## acdh-3 (Acyl CoA DeHydrogenase) in Caenorhabditis elegans [O44549]

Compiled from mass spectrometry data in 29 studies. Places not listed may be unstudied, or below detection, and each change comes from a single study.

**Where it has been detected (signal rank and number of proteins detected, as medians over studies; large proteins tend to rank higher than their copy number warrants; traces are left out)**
- whole body [#270 of 3300 (6 studies, 160 to 670)]
- dauer larva [#280 of 3100 (1 study)]
- whole animal [#530 of 4700 (4 studies, 280 to 590)]
- larva [#460 of 3300 (1 study)]
- embryo [#410 of 1900 (1 study)]
- whole organism [#630 of 4100 (6 studies, 450 to 840)]
- whole worm [#390 of 1400 (1 study)]
- intestine [#480 of 2100 (1 study)]
- gonad [#540 of 2500 (1 study)]
- adult worm [#530 of 2100 (1 study)]
- young adult [#840 of 4900 (3 studies, 220 to 1100)]
- L4 larva [#510 of 1700 (1 study)]
- germline [#380 of 720 (1 study)]

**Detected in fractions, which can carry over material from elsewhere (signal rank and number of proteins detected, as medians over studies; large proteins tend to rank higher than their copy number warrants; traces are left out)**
- whole-animal lysate, insoluble fraction [#90 of 2700 (1 study)]
- whole-animal lysate, soluble fraction [#250 of 4000 (1 study)]
- whole animal, insoluble fraction [#490 of 3900 (1 study)]

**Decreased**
- L3 larvae (exiting dauer) vs dauer larvae — whole daf-2(e1370) mutant Caenorhabditis elegans larvae — 2.2× (n=3)
- day 6 vs day 0, wild type — insoluble protein aggregates from Caenorhabditis elegans — 1.8× (n=3)
- added Sip1 vs no added chaperone — soluble fraction of lysate from non-synchronized hsp-17 deletion Caenorhabditis elegans heated at 37 °C — 1.6× (n=4)

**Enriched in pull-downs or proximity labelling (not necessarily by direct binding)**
- TurboID::PRG-1 pull-down vs TurboID::PIE-1 3'UTR control — TurboID proximity-labelling pull-downs from adult Caenorhabditis elegans — 4.7× (n=3)